Title: Homo sapiens SAA1, Serum amyloid A-1 protein

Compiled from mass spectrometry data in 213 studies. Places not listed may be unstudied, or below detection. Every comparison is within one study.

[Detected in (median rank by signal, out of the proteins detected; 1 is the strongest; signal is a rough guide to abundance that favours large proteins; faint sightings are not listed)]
  blood plasma (Homo sapiens with Severe acute respiratory syndrome coronavirus 2): #20 of 290 (1 study)
  kidney perfusate: #35 of 310 (1 study)
  thrombus: #98 of 2300 (1 study)
  breast milk: #27 of 78 (1 study)
  femoral artery: #200 of 3600 (1 study)
  intestine: #160 of 2200 (1 study)
  surgical drain fluid: #150 of 1700 (1 study)
  cerebrospinal fluid (Homo sapiens with Streptococcus pneumoniae): #49 of 160 (1 study)
  visceral adipose tissue: #190 of 2500 (1 study)
  bronchoalveolar lavage fluid (Homo sapiens with Severe acute respiratory syndrome coronavirus 2): #120 of 720 (1 study)
  infrarenal aorta: #260 of 2300 (1 study)
  intervertebral disc: #230 of 1400 (1 study)
  blood plasma: #130 of 360 (48 studies, middle half 63 to 190)
  blood serum: #140 of 390 (20 studies, middle half 100 to 170)
  right ventricle myocardium: #380 of 2600 (1 study)
  ovary: #370 of 2300 (1 study)
  follicular fluid: #250 of 980 (1 study)
  intervertebral disc (Homo sapiens with Mycobacterium tuberculosis): #310 of 1400 (1 study)
  carotid artery: #150 of 280 (1 study)
  synovial fluid: #120 of 180 (1 study)
  mural thrombus: #400 of 1700 (1 study)
  NP/inner annulus fibrosus: #310 of 990 (1 study)
  outer annulus fibrosus: #410 of 1500 (1 study)
  H226 cells: #610 of 3100 (1 study)
  primary hepatocytes: #800 of 4900 (3 studies, 420 to 1000)
  hepatocyte spheroids: #650 of 3200 (1 study)
  left ventricle myocardium: #590 of 2700 (1 study)
  dermal interstitial fluid: #250 of 480 (1 study)
  temporal lobe: #720 of 3800 (1 study)
  bronchoalveolar lavage fluid: #590 of 2000 (3 studies, 130 to 1300)
  inner annulus fibrosus: #420 of 970 (1 study)
  aqueous humor: #410 of 890 (2 studies, 240 to 590)
  cerebrospinal fluid: #440 of 950 (6 studies, 72 to 650)
  vitreous humor: #330 of 540 (1 study)
  prefrontal cortex: #600 of 1600 (1 study)
  subcutaneous adipose tissue: #960 of 3900 (3 studies, 870 to 2600)
  liver spheroids: #1300 of 5900 (1 study)
  left ventricle: #1300 of 5500 (2 studies)
  saliva: #530 of 900 (1 study)
  thyroid: #820 of 2200 (1 study)
  meninges: #900 of 2400 (1 study)
  parietal cortex: #1100 of 3700 (1 study)
  occipital cortex: #1100 of 3800 (1 study)
  sonicate fluid: #600 of 1000 (1 study)
  Caki-1 cells: #680 of 1200 (1 study)
  mammary gland: #610 of 950 (1 study)
  HepaRG cells: #960 of 2300 (2 studies, 700 to 1200)
  heart left ventricle: #1300 of 3100 (5 studies, 410 to 2000)
  bile: #1000 of 2000 (2 studies, 670 to 1400)
  cerebellum: #1400 of 3600 (2 studies, 500 to 2300)
  skin organoid epidermis: #2000 of 7100 (1 study)
  kidney: #1200 of 2300 (2 studies, 890 to 1500)
  sputum: #1100 of 1800 (1 study)
  white matter: #1600 of 4000 (2 studies, 580 to 2600)
  kidney cortex: #1800 of 4600 (2 studies, 1600 to 2000)
  CA1 region of hippocampus: #2000 of 5300 (1 study)
  sensorimotor cortex: #1600 of 3200 (1 study)
  mitral valve: #1600 of 3000 (1 study)
  heart: #1900 of 4300 (2 studies)
  CuFi-5 cells: #1800 of 3700 (1 study)
  frontal cortex: #1800 of 3700 (3 studies, 810 to 1900)
  MDA-MB-231 cells: #2400 of 5900 (5 studies, 1400 to 3600)
  metastatic pancreatic ductal adenocarcinoma tumor: #2700 of 7000 (1 study)
  intracellular in epithelial cells (Pseudomonas aeruginosa with Homo sapiens): #2100 of 4200 (1 study)
  adrenal gland: #2000 of 3600 (1 study)
  hepatocytes: #2500 of 5200 (2 studies, 1900 to 3000)
  SUM159PT cells: #2900 of 7200 (1 study)
  skin tumor: #2800 of 6500 (1 study)
  middle temporal gyrus: #2000 of 3200 (1 study)
  bile duct: #2400 of 4600 (1 study)
  ovarian carcinoma: #2300 of 4400 (1 study)
  perirhinal cortex: #2500 of 4900 (1 study)
  astrocytes (Homo sapiens with Severe acute respiratory syndrome coronavirus 2): #2700 of 5600 (1 study)
  myocardium: #1900 of 2800 (1 study)
  astrocytes (Homo sapiens with Human immunodeficiency virus 1 with Severe acute respiratory syndrome coronavirus 2): #2700 of 5600 (1 study)
  hippocampus: #2500 of 4700 (2 studies, 2500 to 2600)
  MCF10A cells: #3100 of 6800 (4 studies, 730 to 5000)
  bronchial epithelial cells (Homo sapiens with Severe acute respiratory syndrome coronavirus 2): #2800 of 5400 (1 study)
  bronchial epithelial cells (Homo sapiens with Severe acute respiratory syndrome-related coronavirus): #2800 of 5400 (1 study)
  blood: #2400 of 3400 (1 study)
  pancreas: #3200 of 6400 (1 study)
  naive T cells: #3200 of 5400 (1 study)
  luminal progenitor cells: #3500 of 5800 (1 study)
  astrocytes: #3700 of 5600 (1 study)
  kidney tubulointerstitium: #4500 of 6800 (1 study)

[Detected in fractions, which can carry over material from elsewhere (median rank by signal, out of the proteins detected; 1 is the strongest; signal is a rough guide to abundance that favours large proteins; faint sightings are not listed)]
  HepaRG cells, culture medium: #8 of 260 (1 study)
  SK-OV-3 cells, extracellular vesicles: #20 of 1200 (1 study)
  primary hepatocytes, culture medium: #32 of 870 (1 study)
  blood plasma, bead-enriched proteins: #24 of 240 (1 study)
  HBEC34-KT cells, culture medium: #150 of 5000 (1 study)
  kidney machine perfusate, depleted of abundant proteins: #55 of 600 (1 study)
  blood plasma, HDL: #33 of 200 (1 study)
  ascites, extracellular vesicles: #110 of 1600 (2 studies, 89 to 130)
  blood plasma, depleted of abundant proteins: #110 of 710 (16 studies, middle half 74 to 160)
  wound fluid, peptide fraction (<30 kDa filtrate): #120 of 840 (1 study)
  ascites, soluble fraction: #85 of 380 (1 study)
  blood serum, depleted of abundant proteins: #120 of 740 (7 studies, 55 to 240)
  liver, mitochondria: #140 of 480 (1 study)
  cerebrospinal fluid, depleted of abundant proteins: #220 of 750 (1 study)
  hemodialysis filter membrane eluate, eluate: #280 of 1000 (1 study)
  SW480 cells, culture medium: #660 of 5100 (1 study)
  bronchial epithelial cells, mucus: #600 of 4000 (1 study)
  nasal epithelial cells, mucus: #610 of 4000 (1 study)

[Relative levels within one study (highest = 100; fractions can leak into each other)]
  MDA-MB-231 cells 100, HCC1937 cells 59, MDA-MB-468 cells 54, HCC1599 cells 30, down to BT-549 cells 25
  adipocytes 100, white adipose tissue 80, stromal vascular fraction 24

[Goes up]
  term vs second trimester gestation — extracellular vesicles isolated from human amniotic fluid — 12× (n=6)
  inflammatory cytokines (TNF-alpha, IL-6, sIL-6R) vs untreated — culture medium of human articular cartilage explants — 36× (n=3, technical repeats)
  cytokines plus injury vs untreated — culture medium of human articular cartilage explants — 37× (n=3, technical repeats)
  SARS-CoV-2 infection vs mock — primary human brain astrocytes cultured from healthy cortical tissue — 2.2× (n=3)
  HIV-1 and SARS-CoV-2 co-infection vs mock — primary human brain astrocytes cultured from healthy cortical tissue — 2.1× (n=3)
  acute-phase COVID-19 vs recovery phase — blood plasma proteins enriched on silica beads from COVID-19 patients — 4× (n=16)
  COVID-19 pneumonia vs healthy donors — Top14 abundant-protein-depleted blood plasma from adult humans — 47× (n=10)
  bacterial infection vs viral infection — blood plasma of children, depleted of 12 abundant proteins — 4.5× (n=38)
  MIS-C acute stage vs febrile viral infection — blood plasma of children — 11× (n=16)
  dilated cardiomyopathy vs healthy controls — blood plasma of adult humans depleted of 14 abundant proteins — 2.2× (n=25)
  rare dermatological genetic disease patients vs control patients — blood plasma from adult human patients with a rare dermatological genetic disease vs blood plasma from adult human control patients — 44× (n=5)
  toxin-negative S. Typhi infection at diagnosis vs baseline before infection — immunodepleted blood plasma of adult volunteers in a typhoid challenge study — quantified only in TN infected (n=10)
  severe vs mild COVID-19 — extracellular vesicles isolated from human blood plasma — 14× (n=8)
  30-day non-survivors vs survivors, baseline plasma in acute decompensation of cirrhosis — abundant-protein-depleted blood plasma from patients with acute decompensation of cirrhosis — 3.8× (n=50)
  subacute spinal cord injury vs uninjured — blood plasma of adult humans — 5.5× (n=15)
  gastric carcinoma after surgery vs healthy controls — low molecular weight protein fraction of human serum — 40× (n=13)
  after surgery vs before surgery in gastric carcinoma patients — low molecular weight protein fraction of human serum — 23× (n=13)
  COVID-19 patients vs healthy controls — high-abundance-protein-depleted serum from adult humans — 1.3× (n=7)
  pancreatic ductal adenocarcinoma vs healthy control — serum of adults, discovery cohort — 2× (n=60)
  first postoperative day vs before surgery — serum of patients undergoing elective major surgery — 140× (n=20)
  sepsis vs healthy — serum from children, depleted of the 12 most abundant proteins — 44× (n=8)
  activated TB vs controls — serum extracellular vesicles from healthy adult volunteers in a TB risk study — 5.7× (n=16)
  tuberculosis at diagnosis vs controls — extracellular vesicles isolated from human serum — 5.7× (n=16)
  tuberculosis at diagnosis vs the same cases at baseline — extracellular vesicles isolated from human serum — 5.9× (n=16)
  ARDS vs healthy controls — serum from human adults — 57× (n=5)
  ventilator-associated pneumonia vs healthy controls — serum from human adults — 54× (n=4)
  adipogenic differentiation (14 days) vs undifferentiated — human bone marrow-derived mesenchymal stromal cells expanded in culture — quantified only in Adipocytes (n=5)
  DZNep vs vehicle, mock-infected — primary normal human bronchial epithelial cells (NHBE) grown in culture — 1.8× (n=6)
  SARS-CoV infection vs mock, both vehicle-treated — primary normal human bronchial epithelial cells (NHBE) grown in culture — 2.4× (n=6)
  SARS-CoV-2 infection vs mock, both vehicle-treated — primary normal human bronchial epithelial cells (NHBE) grown in culture — 1.9× (n=6)
  Torin vs DMSO — cultured human cells (FamC set) — 2× (n=4)
  STM METTL3 inhibitor vs DMSO — cultured human cells — 1.8× (n=4)
  toxic epidermal necrolysis vs healthy skin — pan-cytokeratin-positive keratinocytes laser-microdissected from FFPE skin biopsies of people — quantified only in TEN (n=5)
  IL-1β vs vehicle control — culture medium of human HaCaT keratinocytes — 10× (n=5)
  elderly vs young adults — platelet-rich plasma from healthy human volunteers, depleted of high-abundance proteins — 74× (n=6)
  reconditioning with whole blood vs decellularized — tissue-engineered human veins — 6.7× (n=15)

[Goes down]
  22Rv1 prostate cancer cells vs benign RWPE-1 cells, both in MEM — human 22Rv1 prostate cancer cells vs human RWPE-1 benign prostate epithelial cells — 2.3× (n=3)
  MIS-C fully recovered vs MIS-C acute stage — blood plasma of children — 140× (n=8)
  9 months after Roux-en-Y gastric bypass vs before surgery — non-depleted blood plasma of adults with obesity undergoing Roux-en-Y gastric bypass — 2.2× (n=25)
  1 month after liposomal amphotericin B treatment vs active disease before treatment — plasma-derived extracellular vesicles from patients with visceral leishmaniasis — 4.5× (n=3, technical repeats)
  3 months after liposomal amphotericin B treatment vs active disease before treatment — plasma-derived extracellular vesicles from patients with visceral leishmaniasis — 5× (n=3, technical repeats)
  4 months after COVID-19 vs acute phase — serum from human adults depleted of abundant proteins — 32× (n=16)
  ERRα shRNA knockdown vs control shRNA — human Caki-1 clear cell renal carcinoma cells — 1.5× (n=3)
  Torin plus CK2 inhibitor vs Torin alone — cultured human cells (FamC set) — 2.1× (n=4)
  V8 protease (24 h) vs vehicle control — culture medium of human HaCaT keratinocytes — quantified only in vehicle control (n=5)
  EGFR L858R vs GFP, both with wild-type p53 — serum-free conditioned medium of human HBEC3-KT bronchial epithelial cells — 1.7× (n=3)
  EGFR L858R with dominant-negative p53 C-terminal fragment vs GFP with wild-type p53 — serum-free conditioned medium of human HBEC3-KT bronchial epithelial cells — 1.9× (n=3)
  non-peripartum cardiomyopathy vs healthy donors — left ventricular myocardium of adult women — 3.5× (n=4)
  10 µM tebufenpyrad vs DMSO control, 24 h — differentiated human HepaRG liver cells — 2.3× (n=3)
  10 µM tebufenpyrad vs DMSO, 24 h — differentiated human HepaRG liver cells — 2.2× (n=3)
  5 µM tebufenpyrad (24 h) vs DMSO solvent control — culture medium of differentiated human HepaRG cells — 5.2× (n=3)
  10 µM tebufenpyrad (24 h) vs DMSO solvent control — culture medium of differentiated human HepaRG cells — 24× (n=3)
  10 µM tebufenpyrad vs DMSO solvent control, 4 h — culture medium of differentiated human HepaRG cells — 3.5× (n=3)
  10 µM tebufenpyrad vs DMSO solvent control, 8 h — culture medium of differentiated human HepaRG cells — 2.7× (n=3)
  10 µM tebufenpyrad vs DMSO solvent control, 24 h — culture medium of differentiated human HepaRG cells — 7.5× (n=3)
  aneurysm tissue without thrombus vs control aorta — infrarenal abdominal aorta tissue from human adults — 7.7× (n=5)
  HFrEF without right ventricular dysfunction vs non-failing donor hearts — left ventricular myocardium of human hearts — 7.8× (n=10)
  transformed M1B26 cells vs MCF10A cells — FACS-sorted green-labelled human M1B26 cells (transformed MCF10A derivative) vs FACS-sorted red-labelled human MCF10A breast epithelial cells — 2.4× (n=5)
  CASP3 shRNA vs scrambled shRNA, 3 days after transduction — human MDA-MB-231 breast cancer cells — 1.4× (n=2)
  PC3 prostate cancer cells vs benign RWPE-1 cells, both in MEM — human PC3 prostate cancer cells vs human RWPE-1 benign prostate epithelial cells — quantified only in RWPE-1 MEM (n=3)
  HFrEF without right ventricular dysfunction vs non-failing donor hearts — right ventricular myocardium of human hearts — quantified only in Control (n=10)
  SW620 vs SW480 cells — human SW620 colorectal adenocarcinoma cells vs human SW480 colorectal adenocarcinoma cells — 2.1× (n=3)

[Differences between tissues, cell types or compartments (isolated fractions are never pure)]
  primary adipocytes vs stromal vascular fraction — Homo sapiens — 4.1× higher (n=7)
  hepatic stellate cells vs hepatocytes — Homo sapiens — quantified only in Hepatocytes (n=3)
  liver sinusoidal endothelial cells vs hepatocytes — Homo sapiens — quantified only in Hepatocytes (n=3)
  whole adipose tissue vs stromal vascular fraction — Homo sapiens — 3.5× higher (n=7)